== YY1 (YY1 transcription factor) in Sus scrofa [K9IVK7] ==

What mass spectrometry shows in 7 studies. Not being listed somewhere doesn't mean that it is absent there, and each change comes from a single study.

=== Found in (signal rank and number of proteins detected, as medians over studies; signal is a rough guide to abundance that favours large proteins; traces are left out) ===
- granulosa cells  no. 1100 of 3100 (1 study)
- duodenum  no. 1500 of 3500 (1 study)
- pancreatic ductal organoids  no. 2800 of 8300 (1 study)
- jejunum  no. 1900 of 3500 (1 study)
- ileum  no. 2100 of 3300 (1 study)
- pancreas  no. 3400 of 6900 (1 study)
- lung  no. 3400 of 6100 (1 study)
- lung  no. 3000 of 4600 (1 study)
- anterior pituitary cells  no. 4300 of 6400 (1 study)